Title: FGF2, Fibroblast growth factor in Equus caballus

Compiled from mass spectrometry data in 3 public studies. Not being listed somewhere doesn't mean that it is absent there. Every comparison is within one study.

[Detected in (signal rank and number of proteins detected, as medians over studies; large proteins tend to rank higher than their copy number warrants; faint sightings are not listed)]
- articular cartilage: rank 280 of 3000 (1 study)
- superficial digital flexor tendon: rank 1600 of 4600 (1 study)
- deep digital flexor tendon: rank 1800 of 3900 (1 study)
- myofibroblasts: rank 2100 of 3200 (1 study)
- common digital extensor tendon: rank 2600 of 3800 (1 study)

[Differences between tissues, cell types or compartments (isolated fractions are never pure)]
- deep digital flexor tendon vs common digital extensor tendon, in Equus caballus: 1.8x higher (n=19)
- superficial digital flexor tendon vs common digital extensor tendon, in Equus caballus: 2.2x higher (n=19)